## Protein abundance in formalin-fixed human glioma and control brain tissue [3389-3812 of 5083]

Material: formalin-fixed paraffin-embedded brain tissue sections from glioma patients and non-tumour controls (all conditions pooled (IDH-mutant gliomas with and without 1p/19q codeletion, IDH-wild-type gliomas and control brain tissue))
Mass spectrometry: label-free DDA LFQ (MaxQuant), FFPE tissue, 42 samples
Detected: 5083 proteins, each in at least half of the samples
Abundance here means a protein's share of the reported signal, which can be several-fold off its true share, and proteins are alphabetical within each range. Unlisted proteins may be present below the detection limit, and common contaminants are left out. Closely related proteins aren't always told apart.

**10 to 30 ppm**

AACS
ABCA8
ABCB8
ABRAXAS2
ACOX3
ACSL4
ADA
ADGRB1
AGAP1
AKAP7
AKT3
ALDH1L2
ALOX5AP
AMBP
ANKRD44
ANTXR1
AP1S1
APBA1
AQR
ARFGEF1
ARHGAP12
ARHGAP23
ARIH1
ARL15
ARMC8
ARMH3
ASNS
ATG5
ATL2
ATXN2
B3GAT3
BABAM2
BCAR1
BCHE
BCKDHB
BLOC1S2
BMI1
BORCS5
BORCS6
BRAF
BTBD8
BTN3A3
C12orf57
C2CD4C
C2orf72
C2orf88
CACNB1
CALCOCO1
CARS2
CASTOR2
CAVIN2
CBARP
CBR4
CCDC177
CCDC51
CCZ1/CCZ1B
CD74
CDH11
CDH20
CDKN1B
CELF1
CEP41
CETN2
CHCHD4
CHMP1A
CHMP7
CHN1
CLCN6
CMTM5
CNKSR2
CNOT9
COG7
COL14A1
COLGALT1
COMMD4
COMMD5
COX7C
CPEB3
CPQ
CRYZL1
CSNK1G3
CSPG5
CSTF3
CTH
CTNNBL1
CTSH
CUL4A
CYBA
CYBC1
CYP27A1
D2HGDH
DAB2IP
DAGLB
DCK
DCTN6
DCX
DENND4B
DGKG
DGKQ
DHCR7
DHODH
DHX38
DIAPH2
DIP2A
DKK3
DNAAF5
DNAJA4
DNAJC19
DOCK5
DYNC2H1
EARS2
EFEMP1
EFHD1
EFR3A
EIF2B5
ELANE
EMC3
EMC7
ENTPD2
EPHB2
ERC1
ERLEC1
F3
FAM107B
FAT3
FBXO3
FKBP10
FNTB
FOLH1/FOLH1B
FOXK1
FPGT
GABRG2
GALC
GALM
GATAD2A
GATAD2B
GGA3
GHDC
GHITM
GNA12
GNS
GOLGA2
GOLGA7
GOLGB1
GOLM1
GPAA1
GPNMB
GRIN2B
GSTA4
GTF3C4
GUSB
H2AX
H3C1
HDAC4
HEATR5A
HECW2
HIGD1A
HIGD2A
HLA-DRB1
HM13
HMGB3
HMOX1
HSPE1-MOB4
IDE
IGHV3-33/IGHV3-66/IGHV3-53
IGHV3-72
IGKV4-1
IKBKB
IL6ST
INPP5A
IPO8
ITGB5
KANK2
KCNA2
KCNMA1
KCNQ2
KCTD21
KPNA6
LARP6
LGALS9
LPIN1
LRRC20
LRRFIP1
LSM4
LYN
M6PR
MAGT1
MAP2K6
MAP7D2
MARK3
MEMO1
METAP1
MICAL1
MICOS13
MIOS
MIPEP
MLYCD
MOCS3
MOSPD2
MPDU1
MRPL11
MRPL15
MRPL19
MRPL3
MRPL38
MRPL49
MRPS2
MRPS23
MRPS25
MRPS26
MRPS7
MSH2
MSH6
MSRA
MTCL2
MTFR1L
MTMR9
MTREX
MTX3
MVK
MYDGF
MYO1B
MYO1E
MYO9B
NAA10
NAA50
NACAD
NAPEPLD
NCK2
NCOA5
NDEL1
NDUFA3
NDUFAF4
NEDD8
NEK9
NELFA
NELFB
NISCH
NLRX1
NPC1
NRAS
NRP2
NT5DC1
NUDCD1
NUMB
NUP35
NUP62
NUP88
OAS3
ODR4
OGN
OPLAH
OS9
OSBPL11
OSBPL9
OSGEP
OTUD7B
PACSIN3
PAG1
PALD1
PALM2AKAP2
PAM
PBDC1
PBLD
PDCD4
PDE4DIP
PDE6D
PDK1
PDLIM3
PGBD5
PGGT1B
PHKG1
PI4K2A
PICK1
PIGT
PIK3C2A
PITPNM1
PKN1
PLBD2
PLCG2
PLCL2
PLGRKT
PLXDC2
PLXNB3
PLXNC1
POLR2E
POLR2M
POMGNT2
PON1
PPP1R8
PPP1R9A
PPP2R5B
PRKAG2
PROS1
PRPF39
PRPH
PRRC2A
PRRT3
PSMB10
PTGR3
PTK7
PTPN12
PTPN9
PTPRG
PTPRJ
PTRH2
PUM1
PXK
PXN
PYCR1
PYCR2
QPRT
RAB24
RAB27A
RABGGTB
RABIF
RALB
RAPH1
REEP1
RETREG2
REXO2
RIGI
RIMOC1
RMND1
RNF170
RNF213
RNF214
RPF2
RPRD1A
RPS6KA3
RTN4RL2
RUFY2
SAFB2
SAP18
SCAMP2
SCAMP5
SCG5
SCLY
SCN2B
SCYL2
SDC3
SEC62
SERPINF2
SEZ6L
SF3A2
SGSH
SHANK1
SHANK2
SIK3
SIPA1L1
SLC12A9
SLC15A2
SLC39A7
SLC41A3
SLC6A11
SMAD2/SMAD3
SMARCE1
SMPD4
SMYD3
SMYD5
SNRPB2
SNW1
SNX15
SOD3
SOX2
SPAST
SPG7
SPON1
SRPRA
STAM2
STAT2
STX5
STXBP6
SUN1
SYAP1
SYMPK
TAB1
TAMM41
TAOK3
TAX1BP3
TCF25
TECPR1
TECPR2
TFCP2
TGFBRAP1
THTPA
TK2
TMEM132A
TMEM143
TMOD3
TOMM40L
TOMM5
TP53RK
TPMT
TRAPPC1
TRAPPC10
TRAPPC11
TRAPPC12
TRAPPC5
TRAPPC6B
TRIM21
TRIOBP
TSTD1
TTYH2
TTYH3
TUBGCP3
TXN2
TXNDC9
UBAC1
UBL3
UBR3
UBXN7
VIPAS39
VPS26C
VPS39
WDR26
WDR77
WIPF3
XPO5
YTHDF3
ZBTB20
ZEB1
ZPR1
ZW10